Title: msn (Misshapen, isoform A) in Drosophila melanogaster

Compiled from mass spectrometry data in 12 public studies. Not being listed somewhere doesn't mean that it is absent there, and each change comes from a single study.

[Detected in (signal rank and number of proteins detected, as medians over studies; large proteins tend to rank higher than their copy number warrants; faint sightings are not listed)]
S2R+ cells — #510 of 4200 (1 study)
S2 cells — #770 of 1400 (1 study)
S2 cells (Drosophila melanogaster with Cricket paralysis virus) — #800 of 1400 (1 study)
prepupa — #2700 of 6900 (1 study)
head — #2600 of 5300 (3 studies, 1900 to 2900)
testis — #2900 of 5700 (1 study)
larva — #3300 of 5100 (2 studies, 3100 to 3400)

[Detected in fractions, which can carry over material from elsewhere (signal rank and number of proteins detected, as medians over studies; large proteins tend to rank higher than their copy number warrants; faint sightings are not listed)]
S2 cells, lipid droplets — #610 of 4100 (1 study)
L2-4 cells, final pellet — #650 of 3300 (1 study)
Kc167 cells, nucleus — #1000 of 3600 (1 study)

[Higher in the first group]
POLγ exonuclease-deficient mtDNA mutator vs tamas wild-type control [whole third instar Drosophila melanogaster larvae]: 1.6x (n=4)

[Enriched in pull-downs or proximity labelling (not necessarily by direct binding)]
hangover-GFP anti-GFP IP vs untagged control anti-GFP IP [nuclear extracts of Drosophila S2 cells]: 4x (n=3)